## Sus scrofa STRN3 (Striatin 3)

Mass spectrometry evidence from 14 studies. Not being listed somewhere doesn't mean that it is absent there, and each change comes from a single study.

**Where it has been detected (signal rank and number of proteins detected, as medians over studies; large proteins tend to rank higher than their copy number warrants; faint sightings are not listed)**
- skeletal muscle: no. 1500 of 3000 (1 study)
- cerebral cortex: no. 1800 of 4600 (1 study)
- longissimus dorsi muscle: no. 2000 of 5100 (1 study)
- pancreatic ductal organoids: no. 2600 of 8300 (1 study)
- fermented sausage (Sus scrofa with Lactococcus lactis): no. 1300 of 1900 (1 study)
- caudate nucleus: no. 2100 of 5100 (1 study)
- pancreas: no. 2400 of 6500 (2 studies, 2300 to 2600)
- IPEC-J2 cells: no. 1400 of 2000 (1 study)
- endometrium: no. 2700 of 5100 (1 study)
- lung: no. 2600 of 4600 (1 study)
- lung lower lobe: no. 2200 of 3200 (1 study)
- lung: no. 3400 of 6100 (1 study)
- pituitary gland: no. 3900 of 6400 (1 study)
- liver: no. 3800 of 5600 (1 study)